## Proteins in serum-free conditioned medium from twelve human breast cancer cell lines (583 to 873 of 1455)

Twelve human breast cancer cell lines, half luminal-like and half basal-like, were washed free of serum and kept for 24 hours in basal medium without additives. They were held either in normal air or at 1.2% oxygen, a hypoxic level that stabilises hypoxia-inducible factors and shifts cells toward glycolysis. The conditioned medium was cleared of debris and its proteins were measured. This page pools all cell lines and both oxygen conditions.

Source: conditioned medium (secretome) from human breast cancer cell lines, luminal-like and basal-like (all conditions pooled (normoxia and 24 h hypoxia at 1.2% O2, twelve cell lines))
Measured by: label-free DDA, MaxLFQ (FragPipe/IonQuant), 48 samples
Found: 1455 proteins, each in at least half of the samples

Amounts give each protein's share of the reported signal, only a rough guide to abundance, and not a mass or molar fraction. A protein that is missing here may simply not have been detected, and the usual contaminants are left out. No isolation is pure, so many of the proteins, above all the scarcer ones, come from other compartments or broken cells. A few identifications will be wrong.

HNRNPM – Heterogeneous nuclear ribonucleoprotein M: 0.03%, usual location: nucleus and nucleolus
DPP7 – Dipeptidyl peptidase 2: 0.03%, usual location: lysosome and cytoplasmic vesicle
PLXNB2 – Plexin-B2: 0.03%, usual location: cell membrane
DDX17 – Probable ATP-dependent RNA helicase DDX17: 0.029%, usual location: nucleus and nucleolus
CS – Citrate synthase, mitochondrial: 0.029%, usual location: mitochondrion
ADH5 – Alcohol dehydrogenase class-3: 0.029%, usual location: cytoplasm
EIF5 – Eukaryotic translation initiation factor 5: 0.029%, usual location: cytoplasm
ASS1 – Argininosuccinate synthase: 0.029%, usual location: cytoplasm and cytosol
FUCA2 – Plasma alpha-L-fucosidase: 0.029%, usual location: secreted
PSMC6 – 26S proteasome regulatory subunit 10B: 0.029%, usual location: cytoplasm and nucleus
RARS1 – Arginine--tRNA ligase, cytoplasmic: 0.029%, usual location: cytoplasm and cytosol
RPS19 – Small ribosomal subunit protein eS19: 0.029%, usual location: cytoplasm and nucleus
UBA2 – SUMO-activating enzyme subunit 2: 0.029%, usual location: cytoplasm and nucleus
PABPC4 – Polyadenylate-binding protein 4: 0.029%, usual location: cytoplasm
DDX6 – Probable ATP-dependent RNA helicase DDX6: 0.029%, usual location: cytoplasm and p-body
CNBP – CCHC-type zinc finger nucleic acid binding protein: 0.029%, usual location: nucleus and cytoplasm
GBA1 – Lysosomal acid glucosylceramidase: 0.029%, usual location: lysosome
SDC1 – Syndecan-1: 0.029%, usual location: membrane and secreted
VBP1 – Prefoldin subunit 3: 0.029%, usual location: cytoplasm and nucleus
ACTR1A – Alpha-centractin: 0.029%, usual location: cytoplasm and cytoskeleton
PSMC2 – 26S proteasome regulatory subunit 7: 0.029%, usual location: cytoplasm
PTPA – Serine/threonine-protein phosphatase 2A activator: 0.029%, usual location: cytoplasm and nucleus
AK1 – Adenylate kinase isoenzyme 1: 0.029%, usual location: cytoplasm
PUF60 – Poly(U)-binding-splicing factor PUF60: 0.029%, usual location: nucleus
LAP3 – Cytosol aminopeptidase: 0.028%, usual location: cytoplasm
COPE – Coatomer subunit epsilon: 0.028%, usual location: cytoplasm and Golgi
ANXA3 – Annexin A3: 0.028%
RPS17 – Small ribosomal subunit protein eS17: 0.028%, usual location: cytoplasm and nucleus
ATP6AP1 – V-type proton ATPase subunit S1: 0.028%, usual location: endoplasmic reticulum and cytoplasmic vesicle
RTN4 – Reticulon-4: 0.028%, usual location: endoplasmic reticulum and cell membrane
RAD23B – UV excision repair protein RAD23 homolog B: 0.028%, usual location: nucleus and cytoplasm
CFB – Complement factor B: 0.028%, usual location: secreted and cell surface
ACIN1 – Apoptotic chromatin condensation inducer in the nucleus: 0.028%, usual location: nucleus and nucleoplasm
SERPINH1 – Serpin H1: 0.028%, usual location: endoplasmic reticulum
PVR – Poliovirus receptor: 0.028%, usual location: cell membrane and secreted
GNB1 – Guanine nucleotide-binding protein G(I)/G(S)/G(T) subunit beta-1: 0.028%
ARCN1 – Coatomer subunit delta: 0.028%, usual location: cytoplasm and Golgi
RAB7A – Ras-related protein Rab-7a: 0.028%, usual location: cytoplasmic vesicle and phagosome membrane
CAST – Calpastatin: 0.028%
DNAJC8 – DnaJ homolog subfamily C member 8: 0.028%, usual location: nucleus
PHF5A – PHD finger-like domain-containing protein 5A: 0.028%, usual location: nucleus
GLUD1 – Glutamate dehydrogenase 1, mitochondrial: 0.028%, usual location: mitochondrion and endoplasmic reticulum
RUVBL1 – RuvB-like 1: 0.028%, usual location: nucleus and nucleoplasm
GOLM1 – Golgi membrane protein 1: 0.028%, usual location: Golgi
CSTB – Cystatin-B: 0.028%, usual location: cytoplasm and nucleus
EIF4A2 – Eukaryotic initiation factor 4A-II: 0.028%
TMOD3 – Tropomodulin-3: 0.028%, usual location: cytoplasm and cytoskeleton
EIF3J – Eukaryotic translation initiation factor 3 subunit J: 0.028%, usual location: cytoplasm
SRSF6 – Serine/arginine-rich splicing factor 6: 0.028%, usual location: nucleus
GMFB – Glia maturation factor beta: 0.028%
CLTA – Clathrin light chain A: 0.027%, usual location: cytoplasmic vesicle membrane and membrane
CBR1 – Carbonyl reductase [NADPH] 1: 0.027%, usual location: cytoplasm
SDCBP – Syntenin-1: 0.027%, usual location: cell junction and focal adhesion
WDR5 – WD repeat-containing protein 5: 0.027%, usual location: nucleus
FSCN1 – Fascin: 0.027%, usual location: cytoplasm and cytosol
SOD2 – Superoxide dismutase [Mn], mitochondrial: 0.027%, usual location: mitochondrion
VPS35 – Vacuolar protein sorting-associated protein 35: 0.027%, usual location: cytoplasm and membrane
MAT2B – Methionine adenosyltransferase 2 subunit beta: 0.027%
PLOD3 – Multifunctional procollagen lysine hydroxylase and glycosyltransferase LH3: 0.027%, usual location: rough endoplasmic reticulum and endoplasmic reticulum
TNKS1BP1 – 182 kDa tankyrase-1-binding protein: 0.027%, usual location: nucleus and cytoplasm
EIF3A – Eukaryotic translation initiation factor 3 subunit A: 0.027%, usual location: cytoplasm
PSMC3 – 26S proteasome regulatory subunit 6A: 0.027%, usual location: cytoplasm and nucleus
SMAP – Small acidic protein: 0.027%
PSMD1 – 26S proteasome non-ATPase regulatory subunit 1: 0.027%
DYNC1H1 – Cytoplasmic dynein 1 heavy chain 1: 0.027%, usual location: cytoplasm and cytoskeleton
LAMB1 – Laminin subunit beta-1: 0.026%, usual location: secreted and extracellular space
ABHD14B – Putative protein-lysine deacylase ABHD14B: 0.026%, usual location: cytoplasm and nucleus
DBN1 – Drebrin: 0.026%, usual location: cytoplasm and cell projection
BOLA2 – BolA-like protein 2: 0.026%, usual location: cytoplasm and nucleus
RRBP1 – Ribosome-binding protein 1: 0.026%, usual location: endoplasmic reticulum
TXNDC12 – Thioredoxin domain-containing protein 12: 0.026%, usual location: endoplasmic reticulum
RPS18 – Small ribosomal subunit protein uS13: 0.026%, usual location: cytoplasm
ADSS2 – Adenylosuccinate synthetase isozyme 2: 0.026%, usual location: cytoplasm and mitochondrion
NENF – Neudesin: 0.026%, usual location: secreted and extracellular space
CAT – Catalase: 0.026%, usual location: peroxisome
COPG1 – Coatomer subunit gamma-1: 0.026%, usual location: cytoplasm and Golgi
H4C1 – Histone H4: 0.026%, usual location: nucleus and chromosome
ADAM15 – Disintegrin and metalloproteinase domain-containing protein 15: 0.026%, usual location: endomembrane system and cell junction
LIMA1 – LIM domain and actin-binding protein 1: 0.026%, usual location: cytoplasm and cell junction
TGFB2 – Transforming growth factor beta-2 proprotein: 0.026%, usual location: secreted and extracellular space
VASN – Vasorin: 0.026%, usual location: membrane and secreted
SRSF9 – Serine/arginine-rich splicing factor 9: 0.026%, usual location: nucleus
ATP6V1A – V-type proton ATPase catalytic subunit A: 0.026%, usual location: cytoplasm and cytosol
COPB2 – Coatomer subunit beta': 0.026%, usual location: cytoplasm and cytosol
GRB2 – Growth factor receptor-bound protein 2: 0.026%, usual location: nucleus and cytoplasm
NUMA1 – Nuclear mitotic apparatus protein 1: 0.026%, usual location: nucleus and nucleoplasm
VEGFA – Vascular endothelial growth factor A, long form: 0.026%, usual location: cytoplasm and nucleus
SRP14 – Signal recognition particle 14 kDa protein: 0.026%, usual location: cytoplasm
BUB3 – Mitotic checkpoint protein BUB3: 0.025%, usual location: nucleus and chromosome
LUC7L2 – Putative RNA-binding protein Luc7-like 2: 0.025%, usual location: nucleus and nucleoplasm
RPL27 – Large ribosomal subunit protein eL27: 0.025%, usual location: cytoplasm and cytosol
DPY30 – Protein dpy-30 homolog: 0.025%, usual location: nucleus and Golgi
CAPRIN1 – Caprin-1: 0.025%, usual location: cytoplasm and cytoplasmic ribonucleoprotein granule
SORD – Sorbitol dehydrogenase: 0.025%, usual location: mitochondrion and cell projection
PSMD6 – 26S proteasome non-ATPase regulatory subunit 6: 0.025%
EDF1 – Endothelial differentiation-related factor 1: 0.025%, usual location: cytoplasm and nucleus
LAMA5 – Laminin subunit alpha-5: 0.025%, usual location: secreted and extracellular space
CLIC4 – Chloride intracellular channel protein 4: 0.025%, usual location: cytoplasm and cytoskeleton
ADAM17 – Disintegrin and metalloproteinase domain-containing protein 17: 0.025%, usual location: cell membrane
CRK – Adapter molecule crk: 0.025%, usual location: cytoplasm and cell membrane
SNRPD2 – Small nuclear ribonucleoprotein Sm D2: 0.025%, usual location: cytoplasm and cytosol
PDLIM5 – PDZ and LIM domain protein 5: 0.025%, usual location: postsynaptic density and presynapse
RPL6 – Large ribosomal subunit protein eL6: 0.025%, usual location: cytoplasm and cytosol
HADH – Hydroxyacyl-coenzyme A dehydrogenase, mitochondrial: 0.025%, usual location: mitochondrion
NQO1 – NAD(P)H dehydrogenase [quinone] 1: 0.025%, usual location: cytoplasm and cytosol
NAP1L4 – Nucleosome assembly protein 1-like 4: 0.025%, usual location: nucleus and cytoplasm
ANG – Angiogenin: 0.025%, usual location: secreted and nucleus
LYPD3 – Ly6/PLAUR domain-containing protein 3: 0.025%, usual location: cell membrane
DSC2 – Desmocollin-2: 0.025%, usual location: cell membrane and cell junction
PFDN6 – Prefoldin subunit 6: 0.025%
USP14 – Ubiquitin carboxyl-terminal hydrolase 14: 0.025%, usual location: cytoplasm and cell membrane
TMEM132A – Transmembrane protein 132A: 0.024%, usual location: Golgi and endoplasmic reticulum
DEK – Protein DEK: 0.024%, usual location: nucleus
PHPT1 – 14 kDa phosphohistidine phosphatase: 0.024%, usual location: cytoplasm
THRAP3 – Thyroid hormone receptor-associated protein 3: 0.024%, usual location: nucleus and nucleoplasm
ARPC5 – Actin-related protein 2/3 complex subunit 5: 0.024%, usual location: cytoplasm and cytoskeleton
RPL11 – Large ribosomal subunit protein uL5: 0.024%, usual location: nucleus and nucleolus
ST14 – Suppressor of tumorigenicity 14 protein: 0.024%, usual location: membrane
GPC1 – Glypican-1: 0.024%, usual location: cell membrane and endosome
MTDH – Protein LYRIC: 0.024%, usual location: endoplasmic reticulum and nucleus
FAM3C – Protein FAM3C: 0.024%, usual location: secreted and cytoplasmic vesicle
PSPC1 – Paraspeckle component 1: 0.024%, usual location: nucleus and nucleolus
HARS1 – Histidine--tRNA ligase, cytoplasmic: 0.024%, usual location: cytoplasm
EIF3I – Eukaryotic translation initiation factor 3 subunit I: 0.024%, usual location: cytoplasm
PSMD5 – 26S proteasome non-ATPase regulatory subunit 5: 0.024%
JUP – Junction plakoglobin: 0.023%, usual location: cell junction and adherens junction
RCN1 – Reticulocalbin-1: 0.023%, usual location: endoplasmic reticulum
PPIL1 – Peptidyl-prolyl cis-trans isomerase-like 1: 0.023%, usual location: nucleus
SEPHS1 – Selenide, water dikinase 1: 0.023%, usual location: cell membrane and nucleus
TCEA1 – Transcription elongation factor A protein 1: 0.023%, usual location: nucleus
PPP2CA – Serine/threonine-protein phosphatase 2A catalytic subunit alpha isoform: 0.023%, usual location: cytoplasm and nucleus
SNRPC – U1 small nuclear ribonucleoprotein C: 0.023%, usual location: nucleus
SUMO1 – Small ubiquitin-related modifier 1: 0.023%, usual location: nucleus and cytoplasm
SERPINB6 – Serpin B6: 0.023%, usual location: cytoplasm
VPS26A – Vacuolar protein sorting-associated protein 26A: 0.023%, usual location: cytoplasm and endosome membrane
SCP2 – Sterol carrier protein 2: 0.023%, usual location: peroxisome and cytoplasm
RO60 – RNA-binding protein RO60: 0.023%, usual location: cytoplasm
LFNG – Beta-1,3-N-acetylglucosaminyltransferase lunatic fringe: 0.023%, usual location: Golgi
HNRNPH3 – Heterogeneous nuclear ribonucleoprotein H3: 0.023%, usual location: nucleus
EIF3G – Eukaryotic translation initiation factor 3 subunit G: 0.023%, usual location: cytoplasm and nucleus
CALD1 – Caldesmon: 0.023%, usual location: cytoplasm and cytoskeleton
ANXA1 – Annexin A1: 0.023%, usual location: nucleus and cytoplasm
NIT2 – Omega-amidase NIT2: 0.023%, usual location: cytoplasm
BPNT1 – 3'(2'),5'-bisphosphate nucleotidase 1: 0.023%
NIBAN2 – Protein Niban 2: 0.023%, usual location: cytoplasm and cytosol
COTL1 – Coactosin-like protein: 0.023%, usual location: cytoplasm and cytoskeleton
LSM2 – U6 snRNA-associated Sm-like protein LSm2: 0.023%, usual location: nucleus
UFC1 – Ubiquitin-fold modifier-conjugating enzyme 1: 0.023%
CTSL – Procathepsin L: 0.022%, usual location: lysosome and apical cell membrane
BAG3 – BAG family molecular chaperone regulator 3: 0.022%, usual location: nucleus and cytoplasm
SMS – Spermine synthase: 0.022%
SEPTIN8 – Septin-8: 0.022%, usual location: cytoplasm and cytoskeleton
HSPG2 – Basement membrane-specific heparan sulfate proteoglycan core protein: 0.022%, usual location: secreted and extracellular space
LAMP1 – Lysosome-associated membrane glycoprotein 1: 0.022%, usual location: lysosome and endosome membrane
PDAP1 – 28 kDa heat- and acid-stable phosphoprotein: 0.022%
EIF3C – Eukaryotic translation initiation factor 3 subunit C: 0.022%, usual location: cytoplasm
RPS16 – Small ribosomal subunit protein uS9: 0.022%, usual location: cytoplasm and nucleus
MCM6 – DNA replication licensing factor MCM6: 0.022%, usual location: nucleus and chromosome
HNRNPUL2 – Heterogeneous nuclear ribonucleoprotein U-like protein 2: 0.022%, usual location: nucleus
CBX5 – Chromobox protein homolog 5: 0.022%, usual location: nucleus and chromosome
SSRP1 – FACT complex subunit SSRP1: 0.022%, usual location: nucleus and nucleolus
RPS14 – Small ribosomal subunit protein uS11: 0.022%, usual location: cytoplasm and nucleus
SKP1 – S-phase kinase-associated protein 1: 0.022%
ETF1 – Eukaryotic peptide chain release factor subunit 1: 0.022%, usual location: cytoplasm
COMT – Catechol O-methyltransferase: 0.022%, usual location: cytoplasm and cell membrane
PGM3 – Phosphoacetylglucosamine mutase: 0.022%
RPL30 – Large ribosomal subunit protein eL30: 0.022%, usual location: cytoplasm
SRSF10 – Serine/arginine-rich splicing factor 10: 0.022%, usual location: nucleus and cytoplasm
USP5 – Ubiquitin carboxyl-terminal hydrolase 5: 0.021%, usual location: cytoplasm and stress granule
IPO7 – Importin-7: 0.021%, usual location: cytoplasm and nucleus
IGSF8 – Immunoglobulin superfamily member 8: 0.021%, usual location: cell membrane
CLTB – Clathrin light chain B: 0.021%, usual location: cytoplasmic vesicle membrane and membrane
PRSS22 – Brain-specific serine protease 4: 0.021%, usual location: secreted
EIF3D – Eukaryotic translation initiation factor 3 subunit D: 0.021%, usual location: cytoplasm
RAB2A – Ras-related protein Rab-2A: 0.021%, usual location: endoplasmic reticulum and melanosome
DUT – Deoxyuridine 5'-triphosphate nucleotidohydrolase, mitochondrial: 0.021%, usual location: nucleus and mitochondrion
RPS25 – Small ribosomal subunit protein eS25: 0.021%, usual location: cytoplasm
ACOT7 – Cytosolic acyl coenzyme A thioester hydrolase: 0.021%, usual location: cytoplasm and cytosol
THOP1 – Thimet oligopeptidase: 0.021%, usual location: cytoplasm
SARNP – SAP domain-containing ribonucleoprotein: 0.021%, usual location: nucleus
CKMT1A – Creatine kinase U-type, mitochondrial: 0.021%, usual location: mitochondrion
QARS1 – Glutamine--tRNA ligase: 0.021%, usual location: cytoplasm and cytosol
NRP1 – Neuropilin-1: 0.021%, usual location: secreted and mitochondrion
ADK – Adenosine kinase: 0.021%, usual location: nucleus and cytoplasm
SSBP1 – Single-stranded DNA-binding protein, mitochondrial: 0.021%, usual location: mitochondrion
CYRIB – CYFIP-related Rac1 interactor B: 0.021%, usual location: membrane and mitochondrion
RPL13 – Large ribosomal subunit protein eL13: 0.021%, usual location: cytoplasm
S100A16 – Protein S100-A16: 0.021%, usual location: nucleus and nucleolus
RPS11 – Small ribosomal subunit protein uS17: 0.021%, usual location: cytoplasm and nucleus
KIF5B – Kinesin-1 heavy chain: 0.021%, usual location: cytoplasm and cytoskeleton
IMPDH2 – Inosine-5'-monophosphate dehydrogenase 2: 0.021%, usual location: cytoplasm and nucleus
MACROH2A1 – Core histone macro-H2A.1: 0.021%, usual location: nucleus and chromosome
PSPH – Phosphoserine phosphatase: 0.021%, usual location: cytoplasm and cytosol
GSPT1 – Eukaryotic peptide chain release factor GTP-binding subunit ERF3A: 0.02%
SF3A2 – Splicing factor 3A subunit 2: 0.02%, usual location: nucleus
MYG1 – MYG1 exonuclease: 0.02%, usual location: nucleus and nucleoplasm
LIN7C – Protein lin-7 homolog C: 0.02%, usual location: cell membrane and basolateral cell membrane
TFPI – Tissue factor pathway inhibitor: 0.02%, usual location: secreted and microsome membrane
PSMD3 – 26S proteasome non-ATPase regulatory subunit 3: 0.02%
ZYX – Zyxin: 0.02%, usual location: cytoplasm and cytoskeleton
ACO2 – Aconitate hydratase, mitochondrial: 0.02%, usual location: mitochondrion
PPP5C – Serine/threonine-protein phosphatase 5: 0.02%, usual location: nucleus and cytoplasm
PSMD14 – 26S proteasome non-ATPase regulatory subunit 14: 0.02%
HDAC2 – Histone deacetylase 2: 0.02%, usual location: nucleus and cytoplasm
SGTA – Small glutamine-rich tetratricopeptide repeat-containing protein alpha: 0.02%, usual location: cytoplasm and nucleus
RPL7A – Large ribosomal subunit protein eL8: 0.02%, usual location: cytoplasm
HYOU1 – Hypoxia up-regulated protein 1: 0.02%, usual location: endoplasmic reticulum
PURB – Transcriptional regulator protein Pur-beta: 0.02%, usual location: nucleus
VASP – Vasodilator-stimulated phosphoprotein: 0.02%, usual location: cytoplasm and cytoskeleton
CALM1 – Calmodulin-1: 0.02%, usual location: cytoplasm and cytoskeleton
PGP – Glycerol-3-phosphate phosphatase: 0.02%
USP7 – Ubiquitin carboxyl-terminal hydrolase 7: 0.02%, usual location: nucleus and cytoplasm
XPO1 – Exportin-1: 0.02%, usual location: cytoplasm and nucleus
NECTIN1 – Nectin-1: 0.02%, usual location: cell membrane and cell junction
CCAR2 – Cell cycle and apoptosis regulator protein 2: 0.02%, usual location: nucleus and cytoplasm
YARS1 – Tyrosine--tRNA ligase, cytoplasmic: 0.02%, usual location: cytoplasm and nucleus
PSMC4 – 26S proteasome regulatory subunit 6B: 0.02%, usual location: cytoplasm and nucleus
RPL7 – Large ribosomal subunit protein uL30: 0.02%, usual location: cytoplasm
USO1 – General vesicular transport factor p115: 0.02%, usual location: cytoplasm and cytosol
RPL24 – Large ribosomal subunit protein eL24: 0.02%, usual location: cytoplasm
CAPN2 – Calpain-2 catalytic subunit: 0.02%, usual location: cytoplasm and cell membrane
RNASE4 – Ribonuclease 4: 0.02%, usual location: secreted
HAT1 – Histone acetyltransferase type B catalytic subunit: 0.019%, usual location: nucleus and mitochondrion
COPB1 – Coatomer subunit beta: 0.019%, usual location: cytoplasm and Golgi
RPRD1B – Regulation of nuclear pre-mRNA domain-containing protein 1B: 0.019%, usual location: nucleus
DNPEP – Aspartyl aminopeptidase: 0.019%, usual location: cytoplasm
NOLC1 – Nucleolar and coiled-body phosphoprotein 1: 0.019%, usual location: nucleus and nucleolus
APRT – Adenine phosphoribosyltransferase: 0.019%, usual location: cytoplasm
EML2 – Echinoderm microtubule-associated protein-like 2: 0.019%, usual location: cytoplasm and cytoskeleton
EFNA5 – Ephrin-A5: 0.019%, usual location: cell membrane and membrane
DNAJC9 – DnaJ homolog subfamily C member 9: 0.019%, usual location: nucleus and cytoplasm
CD2AP – CD2-associated protein: 0.019%, usual location: cytoplasm and cytoskeleton
CRKL – Crk-like protein: 0.019%
SRM – Spermidine synthase: 0.019%
UBAP2L – Ubiquitin-associated protein 2-like: 0.019%, usual location: nucleus and chromosome
ESD – S-formylglutathione hydrolase: 0.019%, usual location: cytoplasm and cytoplasmic vesicle
MATN2 – Matrilin-2: 0.019%, usual location: secreted
SARS1 – Serine--tRNA ligase, cytoplasmic: 0.019%, usual location: cytoplasm and nucleus
SEC23B – Protein transport protein Sec23B: 0.019%, usual location: cytoplasmic vesicle and copii-coated vesicle membrane
ARHGAP1 – Rho GTPase-activating protein 1: 0.019%, usual location: cytoplasm
PAM – Peptidyl-glycine alpha-amidating monooxygenase: 0.019%, usual location: cytoplasmic vesicle and secretory vesicle membrane
MUC1 – Mucin-1: 0.019%, usual location: apical cell membrane and secreted
TNPO1 – Transportin-1: 0.019%, usual location: cytoplasm and nucleus
GFUS – GDP-L-fucose synthase: 0.019%
PSMC1 – 26S proteasome regulatory subunit 4: 0.019%, usual location: cytoplasm and nucleus
PFKP – ATP-dependent 6-phosphofructokinase, platelet type: 0.019%, usual location: cytoplasm
ECI1 – Enoyl-CoA delta isomerase 1, mitochondrial: 0.018%, usual location: mitochondrion
RPL22 – Large ribosomal subunit protein eL22: 0.018%, usual location: cytoplasm
EIF3H – Eukaryotic translation initiation factor 3 subunit H: 0.018%, usual location: cytoplasm
NAPA – Alpha-soluble NSF attachment protein: 0.018%, usual location: cell membrane
MAN1A1 – Mannosyl-oligosaccharide 1,2-alpha-mannosidase IA: 0.018%, usual location: Golgi
DCPS – m7GpppX diphosphatase: 0.018%, usual location: cytoplasm and nucleus
ASAH1 – Acid ceramidase: 0.018%, usual location: lysosome and secreted
CNN2 – Calponin-2: 0.018%
IGF2R – Cation-independent mannose-6-phosphate receptor: 0.018%, usual location: Golgi and endosome membrane
CZIB – CXXC motif containing zinc binding protein: 0.018%
PNPO – Pyridoxine-5'-phosphate oxidase: 0.018%
CRIM1 – Cysteine-rich motor neuron 1 protein: 0.018%, usual location: secreted and cell membrane
TUBB3 – Tubulin beta-3 chain: 0.018%, usual location: cytoplasm and cytoskeleton
EIF3M – Eukaryotic translation initiation factor 3 subunit M: 0.018%, usual location: cytoplasm
NOTCH3 – Neurogenic locus notch homolog protein 3: 0.018%, usual location: cell membrane and nucleus
G3BP2 – Ras GTPase-activating protein-binding protein 2: 0.018%, usual location: cytoplasm and stress granule
ME1 – NADP-dependent malic enzyme: 0.018%, usual location: cytoplasm
MCM4 – DNA replication licensing factor MCM4: 0.018%, usual location: nucleus and chromosome
HCFC1 – Host cell factor 1: 0.018%, usual location: cytoplasm and nucleus
RANGAP1 – Ran GTPase-activating protein 1: 0.018%, usual location: cytoplasm and nucleus
CD109 – CD109 antigen: 0.018%, usual location: cell membrane
RPS7 – Small ribosomal subunit protein eS7: 0.018%, usual location: cytoplasm and cytoskeleton
DDR1 – Epithelial discoidin domain-containing receptor 1: 0.018%, usual location: cell membrane and secreted
CCDC6 – Coiled-coil domain-containing protein 6: 0.018%, usual location: cytoplasm and cytoskeleton
KHSRP – Far upstream element-binding protein 2: 0.018%, usual location: nucleus and cytoplasm
GRHPR – Glyoxylate reductase/hydroxypyruvate reductase: 0.018%
RPS2 – Small ribosomal subunit protein uS5: 0.018%, usual location: cytoplasm and nucleus
PHGDH – D-3-phosphoglycerate dehydrogenase: 0.018%
ITGB1 – Integrin beta-1: 0.017%, usual location: cell membrane and cell projection
EWSR1 – RNA-binding protein EWS: 0.017%, usual location: nucleus and cytoplasm
DYNLL2 – Dynein light chain 2, cytoplasmic: 0.017%, usual location: cytoplasm and cytoskeleton
ACO1 – Cytoplasmic aconitate hydratase: 0.017%, usual location: cytoplasm and cytosol
RTCB – RNA-splicing ligase RtcB homolog: 0.017%, usual location: nucleus and cytoplasm
UFM1 – Ubiquitin-fold modifier 1: 0.017%, usual location: nucleus and cytoplasm
ANXA5 – Annexin A5: 0.017%
ERP44 – Endoplasmic reticulum resident protein 44: 0.017%, usual location: endoplasmic reticulum
ADIRF – Adipogenesis regulatory factor: 0.017%, usual location: nucleus
TIMM9 – Mitochondrial import inner membrane translocase subunit Tim9: 0.017%, usual location: mitochondrion
KPNA2 – Importin subunit alpha-1: 0.017%, usual location: cytoplasm and nucleus
EIF3K – Eukaryotic translation initiation factor 3 subunit K: 0.017%, usual location: nucleus and cytoplasm
TIPRL – TIP41-like protein: 0.017%, usual location: cytoplasm
EIF3L – Eukaryotic translation initiation factor 3 subunit L: 0.017%, usual location: cytoplasm
PFDN1 – Prefoldin subunit 1: 0.017%
GNAS – Guanine nucleotide-binding protein G(s) subunit alpha isoforms XLas: 0.017%, usual location: cell membrane and apical cell membrane
AP2B1 – AP-2 complex subunit beta: 0.017%, usual location: cell membrane and membrane